Title: ATP synthase peripheral stalk subunit b, mitochondrial (ATP5PB) in Bos taurus

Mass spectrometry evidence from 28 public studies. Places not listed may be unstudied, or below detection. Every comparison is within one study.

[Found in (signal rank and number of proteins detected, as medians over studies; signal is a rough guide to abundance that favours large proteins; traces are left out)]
kidney  no. 140 of 5200 (1 study)
sperm  no. 180 of 1700 (3 studies, 150 to 200)
cumulus cells  no. 220 of 2100 (1 study)
cerebral cortex  no. 180 of 1200 (1 study)
anterior pituitary  no. 400 of 3800 (1 study)
longissimus thoracis muscle  no. 170 of 600 (1 study)
granulosa cells  no. 490 of 4100 (1 study)
endometrial epithelial cells  no. 330 of 1700 (1 study)
blastocyst  no. 410 of 2200 (2 studies, 270 to 550)
skeletal muscle  no. 320 of 940 (1 study)
4-6 cell embryo  no. 420 of 1600 (1 study)
MDBK cells (Bos taurus with Caprine alphaherpesvirus 1)  no. 590 of 3100 (1 study)
MDBK cells  no. 590 of 3100 (1 study)
rumen epithelium  no. 580 of 3000 (1 study)
testis  no. 820 of 4400 (1 study)
embryo  no. 520 of 1700 (1 study)
8-12 cell embryo  no. 600 of 1600 (1 study)
oocytes  no. 400 of 700 (2 studies, 360 to 440)
arcuate nucleus  no. 1000 of 4300 (1 study)
milk somatic cells  no. 670 of 1500 (1 study)
corpus luteum  no. 740 of 1700 (1 study)
myoblasts  no. 1600 of 4800 (1 study)

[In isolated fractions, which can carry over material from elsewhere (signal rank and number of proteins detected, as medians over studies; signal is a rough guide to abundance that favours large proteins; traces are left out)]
heart, mitochondria  no. 23 of 3500 (1 study)
retinal rod outer segment discs, membranes  no. 25 of 380 (1 study)
rod outer segments, membranes  no. 310 of 2900 (1 study)
lens cortex, insoluble fraction  no. 280 of 1200 (1 study)
liver, membranes  no. 290 of 1000 (1 study)

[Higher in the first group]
pregnancy month 1-2 vs estrous cycle day 8-12, in corpus luteum of German Fleckvieh dairy cows: 1.6x (n=8)
conventional differentiation medium vs undifferentiated myoblasts in myoblast medium, in primary bovine myoblast lines derived from skeletal muscle and expanded in culture: 1.4x (n=2)

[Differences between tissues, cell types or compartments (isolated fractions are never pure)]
outer cortex region 2 vs inner cortex, in insoluble fraction of lens cortex fiber cells from bovine lenses: 1.6x higher (n=4)